== LOC100810626 Neutral ceramidase, Glycine max ==

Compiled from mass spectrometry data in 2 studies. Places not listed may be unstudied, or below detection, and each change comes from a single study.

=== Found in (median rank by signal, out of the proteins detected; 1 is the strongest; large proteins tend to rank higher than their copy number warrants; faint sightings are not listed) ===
• root	rank 1200 of 5500 (1 study)
• leaf	rank 2600 of 7200 (1 study)

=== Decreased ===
• roots including hypocotyl of 4-day-old soybean seedlings, flooding-tolerant mutant line; flooding (2 days) vs non-flooded, in mutant line: 1.7-fold (n=3)